Mus musculus Friend virus susceptibility protein 1 (Fv1) [P70213]

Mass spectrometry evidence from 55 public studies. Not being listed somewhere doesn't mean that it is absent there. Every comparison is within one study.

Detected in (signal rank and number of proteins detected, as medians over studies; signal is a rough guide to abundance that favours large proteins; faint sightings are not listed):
- forearm bone [no. 490 of 6400 (1 study)]
- pelvis [no. 910 of 6100 (1 study)]
- femur [no. 1900 of 6200 (1 study)]
- astrocytes [no. 2200 of 6200 (1 study)]
- heart left ventricle [no. 2100 of 4700 (2 studies, 1500 to 2700)]
- cardiomyocytes [no. 2600 of 5800 (2 studies, 2300 to 2900)]
- right ventricle [no. 2500 of 5000 (2 studies, 2200 to 2800)]
- nucleus pulposus [no. 2400 of 4300 (1 study)]
- left ventricle [no. 2700 of 4900 (4 studies, 2200 to 2900)]
- heart [no. 2800 of 4400 (9 studies, middle half 2200 to 2900)]
- dorsal root ganglion [no. 4100 of 8800 (2 studies, 2500 to 5700)]
- mIMCD3 cells [no. 3300 of 5400 (1 study)]
- forebrain excitatory neurons [no. 3200 of 4700 (1 study)]
- cardiac outflow tract [no. 3800 of 6200 (1 study)]
- left atrium [no. 3600 of 5500 (1 study)]
- NIH-3T3 cells [no. 3700 of 5700 (1 study)]
- right atrium [no. 3700 of 5500 (1 study)]
- lung adenocarcinoma cells [no. 3800 of 5500 (1 study)]
- retina [no. 4700 of 7300 (1 study)]
- brain [no. 5400 of 9400 (3 studies, 4000 to 5900)]
- muscle stem cells [no. 4600 of 6900 (1 study)]
- posterior presomitic mesoderm [no. 5200 of 7800 (1 study)]
- somites [no. 5300 of 7800 (1 study)]
- hippocampus [no. 5600 of 8400 (1 study)]
- embryonic fibroblasts [no. 5400 of 7700 (5 studies, 4800 to 6200)]
- hepatoma cells [no. 5800 of 8600 (1 study)]
- thalamus [no. 6000 of 8800 (1 study)]
- primary neurons [no. 6400 of 9200 (1 study)]

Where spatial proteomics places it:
- endoplasmic reticulum-golgi intermediate compartment and cis-golgi [cortical neurons]

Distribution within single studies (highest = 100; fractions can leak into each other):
- right ventricle 100, left ventricle 76, left atrium 46, right atrium 43
- dorsal root ganglion 100, dorsal spinal cord 48, paw skin 18

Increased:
- splenic CD23+ B cells from mice, purified and stimulated in vitro | TLR9 ligand added vs none, in wild-type B cells stimulated with anti-IgM and anti-CD40 | 1.3x (n=4)
- membrane fraction of bone marrow cells from INR leukemic mice co-cultured with bone marrow endothelial cells | Compound 27 Elovl1 inhibitor (7 days) vs vehicle | 1.6x (n=3)
- EpCAM+ colonic epithelial cells sorted from distal colon of C57BL/6 mice | wild-type C. rodentium-attached cells (6 dpi) vs uninfected | 1.7x (n=3)
- EpCAM+ colonic epithelial cells sorted from distal colon of C57BL/6 mice | CRM12 C. rodentium-attached cells (6 dpi) vs uninfected | 1.5x (n=3)
- mouse embryonic fibroblasts and early iPSC colonies during reprogramming with Yamanaka factors | day 3 vs day 0 of reprogramming, CYLD-deficient | 1.7x (n=3)
- quiescent primary lung fibroblasts from mice, grown to confluence in culture | 450 mOsm/l medium vs 350 mOsm/l control, both at 37 °C | 1.5x (n=2)
- allograft tumors of mouse melanoma cells grown in C57BL/6 mice | Ndufs4 knockout vs non-targeting control | 1.8x (n=4)

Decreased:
- subcellular fractions of mouse Ba/F3 cells expressing FLT3-ITD in the juxtamembrane domain | midostaurin (100 nM, 24 h) vs untreated | quantified only in JMD F2 untreated (n=3)
- heart tissue of mice | heterozygous Chchd10 mutant knock-in vs wild type | 1.5x (n=4)
- kidney of C57BL/6J mice | 4 weeks vs 1 week of age | 1.8x (n=10)
- neocortex lysate of CD-1 mice | E15.5 vs E14 | 1.7x (n=3)

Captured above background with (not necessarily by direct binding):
- nuclear extracts of mouse alveolar soft part sarcoma tumors from a genetic mouse model | anti-ASPSCR1 IP vs control IgG IP | 3.7x (n=2)

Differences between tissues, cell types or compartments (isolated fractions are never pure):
- Mus musculus | dorsal spinal cord vs dorsal root ganglia | 2x lower (n=6)
- mouse neural stem cells | nucleus vs whole cell input | 1.5x higher (n=4)
- mouse neural stem cells | nucleus vs cytosol | 2.1x higher (n=4)
- heart tissue of mice | right atrium vs right ventricle | 2.1x lower (n=3)

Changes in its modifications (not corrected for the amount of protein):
- S242 phosphorylation (B9VU63): quiescent primary lung fibroblasts from mice, grown to confluence in culture | 450 mOsm/l medium vs 350 mOsm/l control, both at 37 °C | 1.3x higher (n=2)